**HexCer 18:0;O3/16:0**

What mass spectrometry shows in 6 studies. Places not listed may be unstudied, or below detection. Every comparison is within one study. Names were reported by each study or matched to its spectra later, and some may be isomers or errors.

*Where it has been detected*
- U2OS cells (Homo sapiens)  1 study
- MIA PaCa-2 cells (Homo sapiens)  1 study
- blood plasma (Mus musculus)  1 study
- liver (Mus musculus)  1 study

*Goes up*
- adipose tissue of wild-caught male Mozambique tilapia from Loskop Dam; pansteatitis vs healthy, in males: 110x (n=9)
- blood plasma of male C57BL/6 mice; high-fat diet for 10 weeks vs chow diet, both in adult mice: 3.8x (n=10)
- plasma of female mice with experimental autoimmune encephalomyelitis; lauric acid-rich diet vs normal chow, both with vehicle: 1.7x (n=9)